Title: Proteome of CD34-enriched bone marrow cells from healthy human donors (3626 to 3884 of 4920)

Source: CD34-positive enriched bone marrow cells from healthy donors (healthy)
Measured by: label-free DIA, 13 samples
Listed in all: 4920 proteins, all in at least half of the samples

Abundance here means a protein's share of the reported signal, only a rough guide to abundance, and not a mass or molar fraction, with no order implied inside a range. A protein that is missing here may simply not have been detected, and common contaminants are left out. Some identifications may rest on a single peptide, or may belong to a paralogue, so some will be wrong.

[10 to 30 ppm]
Protein AAR2 homolog (AAR2)
ATP-binding cassette sub-family B member 10, mitochondrial (ABCB10)
Lysophosphatidylserine lipase ABHD12 (ABHD12)
Isobutyryl-CoA dehydrogenase, mitochondrial (ACAD8)
Acyl-CoA-binding domain-containing protein 6 (ACBD6)
Medium-chain acyl-CoA ligase ACSF2, mitochondrial (ACSF2)
Acylphosphatase-1 (ACYP1)
2-aminoethanethiol dioxygenase (ADO)
Axin interactor, dorsalization-associated protein (AIDA)
CD166 antigen (ALCAM)
Alpha-1,3/1,6-mannosyltransferase ALG2 (ALG2)
AMP deaminase 3 (AMPD3)
Ankyrin repeat and LEM domain-containing protein 2 (ANKLE2)
AP-1 complex subunit gamma-like 2 (AP1G2)
ADP-ribosylation factor GTPase-activating protein 1 (ARFGAP1)
ADP-ribosylation factor GTPase-activating protein 3 (ARFGAP3)
Brefeldin A-inhibited guanine nucleotide-exchange protein 1 (ARFGEF1)
ADP-ribosylation factor-like protein 2-binding protein (ARL2BP)
Armadillo repeat-containing protein 8 (ARMC8)
Activating signal cointegrator 1 complex subunit 2 (ASCC2)
Outer mitochondrial transmembrane helix translocase (ATAD1)
V-type proton ATPase subunit C 1 (ATP6V1C1)
ATP synthase mitochondrial F1 complex assembly factor 2 (ATPAF2)
Ataxin-7-like protein 3B (ATXN7L3B)
Beta-1,4-galactosyltransferase 6 (B4GALT6)
BAG family molecular chaperone regulator 1 (BAG1)
B-cell lymphoma/leukemia 10 (BCL10)
Mitochondrial chaperone BCS1 (BCS1L)
BET1 homolog (BET1)
Protein bicaudal D homolog 2 (BICD2)
Ribosome biogenesis protein BMS1 homolog (BMS1)
Vesicle transport protein SEC20 (BNIP1)
3'(2'),5'-bisphosphate nucleotidase 1 (BPNT1)
BRCA1-associated protein (BRAP)
UPF0449 protein C19orf25 (C19orf25)
C2 domain-containing protein 5 (C2CD5)
Caspase-2 (CASP2)
Caveolae-associated protein 1 (CAVIN1)
Protein CBFA2T3 (CBFA2T3)
E3 ubiquitin-protein ligase CBL (CBL)
Girdin (CCDC88A)
Ubiquitin-conjugating enzyme E2 R1 (CDC34)
Sororin (CDCA5)
Chromodomain Y-like protein (CDYL)
Cilia- and flagella-associated protein 20 (CFAP20)
Chromodomain-helicase-DNA-binding protein 7 (CHD7)
Serine/threonine-protein kinase Chk1 (CHEK1)
Protein CIP2A (CIP2A)
CCR4-NOT transcription complex subunit 9 (CNOT9)
Protein canopy homolog 4 (CNPY4)
COP9 signalosome complex subunit 7b (COPS7B)
Carboxypeptidase Q (CPQ)
Adapter molecule crk (CRK)
Casein kinase I isoform alpha (CSNK1A1)
Cullin-5 (CUL5)
Pre-mRNA-splicing factor CWC22 homolog (CWC22)
Death domain-associated protein 6 (DAXX)
DDB1- and CUL4-associated factor 11 (DCAF11)
Dynactin subunit 6 (DCTN6)
ATP-dependent RNA helicase DHX30 (DHX30)
ATP-dependent DNA/RNA helicase DHX36 (DHX36)
Death-inducer obliterator 1 (DIDO1)
Exosome complex exonuclease RRP44 (DIS3)
ATP synthase subunit s, mitochondrial (DMAC2L)
Docking protein 2 (DOK2)
2-(3-amino-3-carboxypropyl)histidine synthase subunit 1 (DPH1)
Nondiscriminating glutamyl-tRNA synthetase EARS2, mitochondrial (EARS2)
Early endosome antigen 1 (EEA1)
Histone-lysine N-methyltransferase EHMT2 (EHMT2)
Translation initiation factor eIF2B subunit gamma (EIF2B3)
Eukaryotic translation initiation factor 2D (EIF2D)
ELKS/Rab6-interacting/CAST family member 1 (ERC1)
Endoplasmic reticulum lectin 1 (ERLEC1)
Exocyst complex component 2 (EXOC2)
Exocyst complex component 3 (EXOC3)
Protein FAM50A (FAM50A)
FHF complex subunit HOOK interacting protein 2A (FHIP2A)
Acidic fibroblast growth factor intracellular-binding protein (FIBP)
Focadhesin (FOCAD)
Glutamine--fructose-6-phosphate aminotransferase [isomerizing] 1 (GFPT1)
Guanine nucleotide-binding protein subunit alpha-15 (GNA15)
Golgi SNAP receptor complex member 2 (GOSR2)
Platelet glycoprotein IX (GP9)
Glycerol-3-phosphate dehydrogenase 1-like protein (GPD1L)
GPN-loop GTPase 3 (GPN3)
General transcription factor 3C polypeptide 3 (GTF3C3)
General transcription factor 3C polypeptide 5 (GTF3C5)
Argininosuccinate lyase (H7C0S8)
HCLS1-associated protein X-1 (HAX1)
Lymphoid-specific helicase (HELLS)
Helicase-like transcription factor (HLTF)
Iron-sulfur cluster assembly factor IBA57, mitochondrial (IBA57)
ICOS ligand (ICOSLG)
NF-kappa-B essential modulator (IKBKG)
Inverted formin-2 (INF2)
Integrator complex subunit 6 (INTS6)
Importin-8 (IPO8)
Inositol 1,4,5-triphosphate receptor associated 2 (IRAG2)
Interleukin-1 receptor-associated kinase 4 (IRAK4)
Uncharacterized protein (K7EQG2)
KN motif and ankyrin repeat domain-containing protein 2 (KANK2)
Histone acetyltransferase KAT7 (KAT7)
Protein KTI12 homolog (KTI12)
L-2-hydroxyglutarate dehydrogenase, mitochondrial (L2HGDH)
LIM domain and actin-binding protein 1 (LIMA1)
Lipoma-preferred partner (LPP)
Large subunit GTPase 1 homolog (LSG1)
Lysophospholipase-like protein 1 (LYPLAL1)
E3 ubiquitin-protein ligase MARCHF5 (MARCHF5)
Acyl-coenzyme A thioesterase MBLAC2 (MBLAC2)
Mediator of RNA polymerase II transcription subunit 30 (MED30)
Monoglyceride lipase (MGLL)
Melanoma inhibitory activity protein 2 (MIA2)
Transport and Golgi organization protein 1 homolog (MIA3)
Multiple inositol polyphosphate phosphatase 1 (MINPP1)
DNA mismatch repair protein Mlh1 (MLH1)
Multimerin-1 (MMRN1)
Methylmalonyl-CoA mutase, mitochondrial (MMUT)
Methionine-R-sulfoxide reductase B3 (MSRB3)
Myotubularin (MTM1)
Phosphatidylinositol-3-phosphate phosphatase MTMR1 (MTMR1)
Unconventional myosin-IXb (MYO9B)
Myoferlin (MYOF)
Condensin-2 complex subunit G2 (NCAPG2)
Adaptin ear-binding coat-associated protein 1 (NECAP1)
Negative elongation factor E (NELFE)
NFU1 iron-sulfur cluster scaffold homolog, mitochondrial (NFU1)
Uncharacterized protein NKAPD1 (NKAPD1)
Nucleolar complex protein 3 homolog (NOC3L)
Nucleolar protein 14 (NOP14)
Nitric oxide synthase-interacting protein (NOSIP)
Histone-lysine N-methyltransferase NSD2 (NSD2)
Histone-lysine N-methyltransferase NSD3 (NSD3)
28S rRNA (cytosine-C(5))-methyltransferase (NSUN5)
NEDD8 ultimate buster 1 (NUB1)
Inositol polyphosphate 5-phosphatase OCRL (OCRL)
Protein OS-9 (OS9)
Oxysterol-binding protein-related protein 8 (OSBPL8)
Prolyl 4-hydroxylase subunit alpha-1 (P4HA1)
Pre-B-cell leukemia transcription factor 2 (PBX2)
[Pyruvate dehydrogenase (acetyl-transferring)] kinase isozyme 1, mitochondrial (PDK1)
PDZ and LIM domain protein 5 (PDLIM5)
[Pyruvate dehydrogenase [acetyl-transferring]]-phosphatase 1, mitochondrial (PDP1)
Protein PET100 homolog, mitochondrial (PET100)
Phosphatase and actin regulator 4 (PHACTR4)
Phosphorylase b kinase gamma catalytic chain, liver/testis isoform (PHKG2)
Phosphoinositide 3-kinase regulatory subunit 4 (PIK3R4)
Pirin (PIR)
1-phosphatidylinositol 4,5-bisphosphate phosphodiesterase beta-3 (PLCB3)
Plastin-1 (PLS1)
DNA-directed RNA polymerase I subunit RPA2 (POLR1B)
DNA-directed RNA polymerase II subunit RPB2 (POLR2B)
DNA-directed RNA polymerase III subunit RPC3 (POLR3C)
Proteasome maturation protein (POMP)
Protein phosphatase 1B (PPM1B)
Serine/threonine-protein phosphatase 1 regulatory subunit 10 (PPP1R10)
Serine/threonine-protein phosphatase 2A 56 kDa regulatory subunit gamma isoform (PPP2R5C)
Serine/threonine-protein phosphatase 2A 56 kDa regulatory subunit delta isoform (PPP2R5D)
Phosphatidylinositol 3,4,5-trisphosphate-dependent Rac exchanger 1 protein (PREX1)
Phosphatidylserine synthase 1 (PTDSS1)
Pumilio homolog 1 (PUM1)
Pyrroline-5-carboxylate reductase 2 (PYCR2)
Pyrroline-5-carboxylate reductase 3 (PYCR3)
Ras-related protein Rab-44 (RAB44)
Rab GTPase-binding effector protein 1 (RABEP1)
Rab GTPase-binding effector protein 2 (RABEP2)
Rab GTPase-activating protein 1-like (RABGAP1L)
RNA-binding protein 28 (RBM28)
RNA-binding protein 34 (RBM34)
Chaperone Ric-8A (RIC8A)
RILP-like protein 2 (RILPL2)
E3 ubiquitin-protein ligase RING1 (RING1)
Ribosome production factor 1 (RPF1)
Ras-related GTP-binding protein A (RRAGA)
Remodeling and spacing factor 1 (RSF1)
Probable ribosome biogenesis protein RLP24 (RSL24D1)
Protein scribble homolog (SCRIB)
SCY1-like protein 2 (SCYL2)
Protein SDA1 homolog (SDAD1)
Succinate dehydrogenase cytochrome b560 subunit, mitochondrial (SDHC)
Actin-histidine N-methyltransferase (SETD3)
Histone-lysine N-methyltransferase SETDB1 (SETDB1)
Splicing factor, suppressor of white-apricot homolog (SFSWAP)
Sigma non-opioid intracellular receptor 1 (SIGMAR1)
Tyrosine-protein phosphatase non-receptor type substrate 1 (SIRPA)
Superkiller complex protein 2 (SKIC2)
Superkiller complex protein 3 (SKIC3)
Acetyl-coenzyme A transporter 1 (SLC33A1)
Solute carrier family 66 member 3 (SLC66A3)
Stromal membrane-associated protein 1 (SMAP1)
SWI/SNF-related matrix-associated actin-dependent regulator of chromatin subfamily D member 1 (SMARCD1)
Structural maintenance of chromosomes protein 5 (SMC5)
Survival of motor neuron-related-splicing factor 30 (SMNDC1)
SNARE-associated protein Snapin (SNAPIN)
U4/U6.U5 small nuclear ribonucleoprotein 27 kDa protein (SNRNP27)
Snurportin-1 (SNUPN)
Sortilin-related receptor (SORL1)
Transcription factor Sp1 (SP1)
C-Jun-amino-terminal kinase-interacting protein 4 (SPAG9)
Cytospin-B (SPECC1)
Serine palmitoyltransferase 2 (SPTLC2)
SLIT-ROBO Rho GTPase-activating protein 2 (SRGAP2)
STE20/SPS1-related proline-alanine-rich protein kinase (STK39)
Striatin-3 (STRN3)
Syntaxin-18 (STX18)
SURP and G-patch domain-containing protein 2 (SUGP2)
Synaptotagmin-like protein 1 (SYTL1)
tRNA (guanosine(18)-2'-O)-methyltransferase TARBP1 (TARBP1)
Transducin beta-like protein 2 (TBL2)
FAST kinase domain-containing protein 4 (TBRG4)
Calcineurin B homologous protein 3 (TESC)
Protein THEMIS2 (THEMIS2)
Mitochondrial import inner membrane translocase subunit Tim9 (TIMM9)
Transmembrane 7 superfamily member 3 (TM7SF3)
Transmembrane protein 214 (TMEM214)
Sigma intracellular receptor 2 (TMEM97)
TOX high mobility group box family member 4 (TOX4)
Targeting protein for Xklp2 (TPX2)
TNF receptor-associated factor 2 (TRAF2)
TNF receptor-associated factor 6 (TRAF6)
E3 ubiquitin-protein ligase TRIM33 (TRIM33)
E3 ubiquitin-protein ligase TRIM65 (TRIM65)
Activating signal cointegrator 1 (TRIP4)
tRNA (uracil-5-)-methyltransferase homolog A (TRMT2A)
tRNA (adenine(58)-N(1))-methyltransferase non-catalytic subunit TRM6 (TRMT6)
Transformation/transcription domain-associated protein (TRRAP)
Gamma-tubulin complex component 2 (TUBGCP2)
Gamma-taxilin (TXLNG)
TYRO protein tyrosine kinase-binding protein (TYROBP)
UBX domain-containing protein 6 (UBXN6)
Protein unc-119 homolog B (UNC119B)
Protein unc-45 homolog A (UNC45A)
Unhealthy ribosome biogenesis protein 2 homolog (URB2)
Ubiquitin carboxyl-terminal hydrolase 15 (USP15)
Ubiquitin carboxyl-terminal hydrolase 3 (USP3)
U3 small nucleolar RNA-associated protein 14 homolog A (UTP14A)
Small subunit processome component 20 homolog (UTP20)
U3 small nucleolar RNA-associated protein 6 homolog (UTP6)
Protein UXT (UXT)
Vitamin K epoxide reductase complex subunit 1-like protein 1 (VKORC1L1)
Vacuolar protein sorting-associated protein 33B (VPS33B)
VPS35 endosomal protein-sorting factor-like (VPS35L)
Wings apart-like protein homolog (WAPL)
WASH complex subunit 4 (WASHC4)
WD repeat-containing protein 26 (WDR26)
WD repeat-containing protein 3 (WDR3)
WD repeat-containing protein 55 (WDR55)
WD repeat-containing protein 81 (WDR81)
Serine/threonine-protein kinase WNK1 (WNK1)
ATP-dependent zinc metalloprotease YME1L1 (YME1L1)
Zinc finger CCCH domain-containing protein 13 (ZC3H13)
Zinc finger CCCH-type antiviral protein 1-like (ZC3HAV1L)
Zinc finger C3HC-type protein 1 (ZC3HC1)
mRNA decay activator protein ZFP36L2 (ZFP36L2)
Zinc finger protein ZFPM1 (ZFPM1)
Zinc finger MIZ domain-containing protein 2 (ZMIZ2)
MYND-type zinc finger-containing chromatin reader ZMYND8 (ZMYND8)
Zinc finger protein 148 (ZNF148)
Cytoplasmic 60S subunit biogenesis factor ZNF622 (ZNF622)